LOC100806895 (Plastid lipid-associated protein/fibrillin conserved domain-containing protein), Glycine max

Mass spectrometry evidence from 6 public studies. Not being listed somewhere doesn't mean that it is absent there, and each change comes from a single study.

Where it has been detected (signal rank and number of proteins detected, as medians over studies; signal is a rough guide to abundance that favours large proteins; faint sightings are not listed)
leaf	#610 of 1900 (3 studies, 390 to 2800)
tofu	#770 of 1300 (1 study)
seed	#2000 of 3500 (1 study)

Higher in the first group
low phosphate vs high phosphate, in first trifoliate leaves of soybean (Williams 82) seedlings grown hydroponically: 1.8-fold (n=3)
Tetranychus urticae infestation (21 days) vs not infested, in leaves of soybean plants (Glycine max): quantified only in infested 21 days (n=3)